== Pleckstrin homology domain-containing family G member 2 (PLEKHG2), Homo sapiens ==

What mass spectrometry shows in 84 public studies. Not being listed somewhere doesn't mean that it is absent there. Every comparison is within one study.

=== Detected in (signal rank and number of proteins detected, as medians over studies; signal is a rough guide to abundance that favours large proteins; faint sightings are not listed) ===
* Panc-1 cells | #1400 of 5900 (7 studies, 690 to 2500)
* NIH:OVCAR-3 cells | #1400 of 4900 (1 study)
* PANC-1 and stellate cell co-culture | #1400 of 2000 (1 study)
* pancreatic cancer cells | #2600 of 6300 (1 study)
* kidney tubular epithelial cells | #3300 of 9200 (1 study)
* soleus muscle | #2700 of 5800 (1 study)
* iPSC-derived endothelial cells | #3000 of 6700 (1 study)
* BT-549 cells | #3400 of 7500 (1 study)
* pancreatic neuroendocrine neoplasm | #3300 of 7000 (1 study)
* induced neurons | #3700 of 8100 (2 studies, 1400 to 6100)
* KURAMOCHI cells | #3000 of 5100 (1 study)
* fibroblasts (Homo sapiens with Murine respirovirus) | #3700 of 7300 (1 study)
* fibroblasts | #3800 of 7300 (1 study)
* hESC-derived organoids | #3800 of 7200 (1 study)
* lentoid bodies | #4300 of 8700 (1 study)
* cancer cell lines | #4000 of 7300 (1 study)
* HFFF-TERT fibroblasts (Homo sapiens with human cytomegalovirus) | #4400 of 7300 (1 study)
* induced pluripotent stem cells | #4700 of 8000 (6 studies, 1400 to 5200)
* foreskin fibroblasts | #5000 of 9000 (1 study)
* lung endothelial cells | #4900 of 8500 (1 study)
* iPSC-derived astrocytes (Homo sapiens with JC polyomavirus) | #4600 of 7600 (1 study)
* Calu-3 cells (Homo sapiens with Severe acute respiratory syndrome coronavirus 2) | #4600 of 7400 (1 study)
* Huh7 cells | #5600 of 11000 (1 study)
* MRC-5 cells (Homo sapiens with Simian adenovirus Y25 with Severe acute respiratory syndrome coronavirus 2) | #4100 of 5900 (1 study)
* HUVEC | #4600 of 7300 (2 studies, 4000 to 5200)
* A549-hACE2 cells | #4400 of 6700 (1 study)
* D283 Med cells | #5300 of 9600 (1 study)
* A549-hACE2 cells (Homo sapiens with Severe acute respiratory syndrome coronavirus 2) | #4400 of 6700 (1 study)
* A549 cells (Homo sapiens with Simian adenovirus Y25 with Severe acute respiratory syndrome coronavirus 2) | #4300 of 6400 (1 study)
* A549 cells | #4900 of 8100 (8 studies, middle half 4200 to 5200)
* blood outgrowth endothelial cells | #5100 of 8300 (1 study)
* cancer-associated fibroblasts | #4500 of 6400 (1 study)
* HEK293 cells | #5500 of 9800 (2 studies, 4800 to 6300)
* SU.86.86 cells | #5000 of 7900 (1 study)
* A549 cells (Homo sapiens with Influenza A virus) | #5300 of 8800 (2 studies, 4900 to 5600)
* JJN-3 cells | #5200 of 8400 (1 study)
* brain endothelial cells | #5300 of 8500 (1 study)
* COR-L24 cells | #5300 of 8500 (1 study)
* embryoid bodies | #5700 of 9500 (1 study)
* embryonic stem cells | #5600 of 9300 (2 studies, 4900 to 6300)
* cardiac endothelial cells | #5300 of 8400 (1 study)
* kidney endothelial cells | #5500 of 8500 (1 study)
* liver endothelial cells | #5500 of 8400 (1 study)
* aortic endothelial cells | #5700 of 8600 (1 study)
* endothelial colony forming cells | #5600 of 8300 (1 study)
* 1321N1 cells | #6800 of 11000 (1 study)
* SNU-C5 cells (Homo sapiens with Escherichia coli) | #6200 of 9100 (1 study)
* HCT116 cells | #6900 of 11000 (1 study)

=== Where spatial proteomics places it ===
* cytosol, including cytoskeleton | MCF7 cells, NCI-H322 cells
* proteasome | U2OS cells
* cytosol | SGBS preadipocytes

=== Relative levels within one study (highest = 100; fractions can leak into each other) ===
* HCC1187 cells 100, BT-549 cells 72, LCC2 cells 66, HCC1569 cells 61, down to SK-BR-3 cells 42
* PANC-1 cells 100, MIA PaCa-2 cells 5, Panc 10.05 cells 1, AsPC-1 cells 1, down to SW1990 cells 1
* NIH:OVCAR-3 cells 100, KURAMOCHI cells 34, OVSAHO cells 22

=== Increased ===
* TGS1 knockdown vs control shRNA [human acute myeloid leukaemia cells]: 1.9x (n=3)
* TGFB1 (10 ng/mL, 48 h) vs untreated [human HCCLM3 hepatocellular carcinoma cells]: quantified only in TGFB1 (n=3)
* KRAS G12D vs wild-type KRAS expression [human HEK293 Flp-In T-REx cells with tetracycline-induced KRAS-APEX2 fusion]: 1.6x (n=3)
* KRAS G13D vs wild-type KRAS expression [human HEK293 Flp-In T-REx cells with tetracycline-induced KRAS-APEX2 fusion]: 1.7x (n=3)
* MG132 (from 2 h after infection) vs no MG132, in vaccinia virus infection at 12 h [human HFFF-TERT fibroblasts]: 1.4x (n=3)
* iPSC 201B7 vs parental dermal fibroblasts [human induced pluripotent stem cells 201B7 vs human dermal fibroblasts HDF1388 in culture]: 3.5x (n=3)
* iPSC-derived endothelial cells (day 21) vs undifferentiated iPSCs [human iPSC-derived endothelial cells vs human induced pluripotent stem cells]: 2.6x (n=3)
* passage 0 vs day 17 of differentiation [human induced pluripotent stem cells differentiated into keratinocytes in culture]: 1.5x (n=5)
* day 21 of neuronal differentiation vs undifferentiated iPSCs [human KOLF2.1J iPSCs differentiated into neurons in culture]: 1.5x (n=5)
* day 28 of neuronal differentiation vs undifferentiated iPSCs [human KOLF2.1J iPSCs differentiated into neurons in culture]: 2.1x (n=5)
* erdafitinib-resistant vs parental [human JMSU1 bladder cancer cells]: 1.9x (n=3)
* long-term estrogen-deprived (LTED) vs parental, both serum-starved and unstimulated [human MCF7 breast cancer cells]: 2.6x (n=3)
* long-term estrogen-deprived (LTED) cells in their own estrogen-free medium vs parental cells in normal medium [human MCF7 breast cancer cells]: 1.9x (n=3)
* long-term estrogen deprivation vs parental regular medium [human MCF7 breast cancer cells]: 1.9x (n=3)
* day 3 vs day 0 of neuronal induction, 2D culture [human ReNcell neural stem cells differentiated into neurons]: 1.4x (n=2)
* CTCF degradation by IAA (24 h) vs untreated [human SEM B-cell acute lymphoblastic leukemia cells carrying an auxin-inducible degron on CTCF]: 1.4x (n=3)
* CTCF degradation by IAA (48 h) vs untreated [human SEM B-cell acute lymphoblastic leukemia cells carrying an auxin-inducible degron on CTCF]: 1.5x (n=3)
* temozolomide for 6 days vs untreated [human U251 glioblastoma cells under continuous temozolomide treatment]: 1.6x (n=5)

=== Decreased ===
* EBV infection (2 days) vs uninfected [primary B cells isolated from human peripheral blood and cultured]: 1.4x (n=3)
* cortical organoids (IDMA medium) vs undifferentiated iPSCs [10-week cortical organoids differentiated from human induced pluripotent stem cells vs human induced pluripotent stem cells (UCLiOO017-A-1 line)]: quantified only in iPSC (n=3)
* 14 days of differentiation (PBS) vs undifferentiated [human neural stem cells differentiated in culture for 14 days vs human neural stem cells in culture]: 1.6x (n=3)
* MG132 vs DMSO in cysteine-free medium [human HEK293T cells]: 1.7x (n=4)
* day 2 vs day 0 of neuronal differentiation [H9 human embryonic stem cells differentiating into induced neurons by NGN2 induction]: 1.4x (n=2)
* day 4 vs day 0 of neuronal differentiation [H9 human embryonic stem cells differentiating into induced neurons by NGN2 induction]: 1.5x (n=2)
* day 12 vs day 0 of neuronal differentiation [H9 human embryonic stem cells differentiating into induced neurons by NGN2 induction]: 1.3x (n=2)
* day 17 of differentiation vs day 0 [human induced pluripotent stem cells differentiated into keratinocytes in culture]: 1.6x (n=5)
* differentiation day 2 (48 h) vs proliferating myoblasts (day -1) [immortalized human KM155C25 skeletal muscle satellite cells]: 1.3x (n=3)
* doxycycline-induced CDS2 knockout vs DMSO vehicle [human OMM2.5 uveal melanoma cells expressing Cas9 with a doxycycline-inducible CDS2 sgRNA]: 1.4x (n=3)
* day 18 vs day 0 of neuronal induction, 3D culture [human ReNcell neural stem cells differentiated into neurons]: 1.4x (n=2)
* 10 µM TCBPA vs DMSO (8 days) [in vitro differentiated human SGBS adipocytes]: 1.7x (n=4)
* 10 µM TCBPS vs DMSO (8 days) [in vitro differentiated human SGBS adipocytes]: quantified only in DMSO 8 days (n=4)

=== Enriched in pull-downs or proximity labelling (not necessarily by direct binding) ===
* TurboID-SCAPER pull-down vs untagged cells, both with combretastatin A4 [streptavidin pull-downs of biotinylated proteins from human Flp-In T-REx HEK293 cells]: 2.4x (n=2)
* wild-type ZFP36L1-APEX2 pull-down vs GFP-APEX2 control [streptavidin pull-downs of APEX2-labelled proteins from human HEK293T cells expressing APEX2 fusion constructs]: 2.1x (n=3)
* STAT2-TurboID vs TurboID-GFP, no IFN-α2 [streptavidin pull-downs of biotinylated proteins from human MRC-5/hTERT lung fibroblasts expressing TurboID fusions]: 8.5x (n=3)
* STAT2-TurboID vs TurboID-GFP, both with IFN-α2 for 20 min [streptavidin pull-downs of biotinylated proteins from human MRC-5/hTERT lung fibroblasts expressing TurboID fusions]: 7.7x (n=3)
* TYK2-TurboID vs TurboID-GFP-NES, no IFN-α2 [streptavidin pull-downs of biotinylated proteins from human MRC-5/hTERT lung fibroblasts expressing TurboID fusions]: 9.6x (n=3)
* TYK2-TurboID vs TurboID-GFP-NES, both with IFN-α2 for 20 min [streptavidin pull-downs of biotinylated proteins from human MRC-5/hTERT lung fibroblasts expressing TurboID fusions]: 8.5x (n=3)

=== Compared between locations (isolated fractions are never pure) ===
* KURAMOCHI vs NIHOVCAR3 cells [Homo sapiens]: 2.9x lower (n=6)

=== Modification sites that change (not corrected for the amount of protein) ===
* S1049 phosphorylation (Q9H7P9): vvDD-IL2 vaccinia virus infection vs mock [human PANC-1 pancreatic carcinoma cells]: 1.4x lower (n=4)
* S1168 phosphorylation (Q9H7P9): 10% serum (10 min) vs untreated [human cardiac myocytes (HCM) in culture]: 3.9x lower (n=4)
* S1220 phosphorylation (Q9H7P9): 10% serum (10 min) vs untreated [human cardiac myocytes (HCM) in culture]: 3.6x lower (n=4)
* S1289 phosphorylation (Q9H7P9): 10% serum (10 min) vs untreated [human cardiac myocytes (HCM) in culture]: 6.1x lower (n=4)
* S1289 phosphorylation (Q9H7P9): 10% serum (10 min) vs untreated [human ML-1 cells]: 1.9x lower (n=4)
* S1307 phosphorylation (Q9H7P9): 10% serum (10 min) vs untreated [human ML-1 cells]: 1.8x higher (n=4)
* S1310 phosphorylation (Q9H7P9): 10% serum (10 min) vs untreated [human DLD-1 cells]: 13x lower (n=4)
* S1310 phosphorylation (Q9H7P9): MRTX1257 (24 h) vs DMSO [human NCI-H358 lung cancer cells]: 1.4x higher (n=4)
* S1310 phosphorylation (Q9H7P9): glucagon vs vehicle [human hepatocellular carcinoma cells, phosphopeptide-enriched]: 1.8x higher (n=4)
* S1317 phosphorylation (Q9H7P9): 10% serum (10 min) vs untreated [human cardiac myocytes (HCM) in culture]: 370x lower (n=4)
* S1317 phosphorylation (Q9H7P9): 10% serum (10 min) vs untreated [human ML-1 cells]: 110x higher (n=4)
* S1317 phosphorylation (Q9H7P9): 2 µM rosiglitazone vs solvent control [differentiated human SGBS adipocytes at day 12]: 10x lower (n=4)
* S1317 phosphorylation (Q9H7P9): differentiated adipocytes (solvent) vs preadipocytes [differentiated human SGBS adipocytes at day 12 vs human SGBS preadipocytes]: 3.4x higher (n=4)
* S1334 phosphorylation (Q9H7P9): 10% serum (10 min) vs untreated [human ML-1 cells]: 2.6x lower (n=4)
* S469 phosphorylation (Q9H7P9): glucagon vs vehicle [human hepatocellular carcinoma cells, phosphopeptide-enriched]: 2.6x lower (n=4)
* S482 phosphorylation (Q9H7P9): 30 min anti-IgM stimulation vs unstimulated, both with DMSO solvent [human BL-2 Burkitt lymphoma cells]: 1.9x higher (n=2)
* S482 phosphorylation (Q9H7P9): vvDD-IL2 vaccinia virus infection vs mock [human PANC-1 pancreatic carcinoma cells]: 1.4x lower (n=4)
* S482 phosphorylation (Q9H7P9): copanlisib plus subasumstat (24 h) vs vehicle control (24 h) [human pancreatic ductal adenocarcinoma cells]: 1.6x higher (n=3)
* S482 phosphorylation (Q9H7P9): DYRK1A(WT)-SFB overexpression vs parental [human RPE-1 retinal pigment epithelial cells]: 1.4x lower (n=4)
* S482 phosphorylation (Q9H7P9): 4 days vs 0 min of differentiation [human pluripotent stem cells differentiating into cerebral organoids]: 2.7x higher (n=4)
* S482 phosphorylation (Q9H7P9): 8 days vs 0 min of differentiation [human pluripotent stem cells differentiating into cerebral organoids]: 3x higher (n=4)
* S482 phosphorylation (Q9H7P9): additional 10% serum (10 min) vs untreated [human SU-DHL-4 cells]: 1.9x lower (n=4)
* S610 phosphorylation (Q9H7P9): 10% serum (10 min) vs untreated [human cardiac myocytes (HCM) in culture]: 3.2x lower (n=4)
* S714 phosphorylation (Q9H7P9): 10% serum (10 min) vs untreated [human ML-1 cells]: 25x higher (n=4)
* S90 phosphorylation (Q9H7P9): kinase-dead DYRK1A(K188R)-SFB vs wild-type DYRK1A-SFB overexpression [human RPE-1 retinal pigment epithelial cells]: 1.6x lower (n=4)
* S90 phosphorylation (Q9H7P9): LB-100 (4 µM, 12 h) vs untreated [human SW-480 colorectal adenocarcinoma cells]: 2.2x higher (n=4)
* T1257 phosphorylation (Q9H7P9): cisplatin for 24 h vs untreated, V5-CT45 cells [human OVCAR5 ovarian cancer cells]: 1.8x higher (n=4)
* T1257 and/or S1266 phosphorylation (Q9H7P9): 2 µM rosiglitazone vs solvent control [differentiated human SGBS adipocytes at day 12]: quantified only in solvent (n=4)
* T1257 and/or S1266 phosphorylation (Q9H7P9): differentiated adipocytes (solvent) vs preadipocytes [differentiated human SGBS adipocytes at day 12 vs human SGBS preadipocytes]: quantified only in solvent (n=4)
* T445 phosphorylation (Q9H7P9): DYRK1B-SFB overexpression (doxycycline, 36 h) vs DYRK1B control line [human RPE1 epithelial cells]: 1.4x higher (n=2)
* T445 and/or S450 phosphorylation (Q9H7P9): 10 µM L41 (72 h) vs untreated [human U251 glioblastoma cells]: 2x higher (n=4)
* T466 phosphorylation (Q9H7P9): 30 min anti-IgM stimulation vs unstimulated, both with DMSO solvent [human BL-2 Burkitt lymphoma cells]: 1.8x higher (n=2)
* T466 phosphorylation (Q9H7P9): 10% serum (10 min) vs untreated [human ML-1 cells]: 2.8x higher (n=4)
* T466 phosphorylation (Q9H7P9): differentiated adipocytes (solvent) vs preadipocytes [differentiated human SGBS adipocytes at day 12 vs human SGBS preadipocytes]: quantified only in preadipocytes (n=4)
* T53 phosphorylation (Q9H7P9): vvDD-IL2 vaccinia virus infection vs mock [human PANC-1 pancreatic carcinoma cells]: 1.5x lower (n=4)